## Proline-serine-threonine phosphatase interacting protein 1 (PSTPIP1) in Sus scrofa

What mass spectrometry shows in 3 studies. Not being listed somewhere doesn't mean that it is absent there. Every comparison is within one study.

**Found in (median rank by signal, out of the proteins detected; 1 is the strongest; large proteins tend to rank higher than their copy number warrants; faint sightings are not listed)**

- peripheral blood mononuclear cells: no. 1300 of 2800 (1 study)
- lung: no. 2400 of 4600 (1 study)

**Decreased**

- 240 days vs 60 days of age [backfat of Ningxiang barrow pigs]: 1.5× (n=3)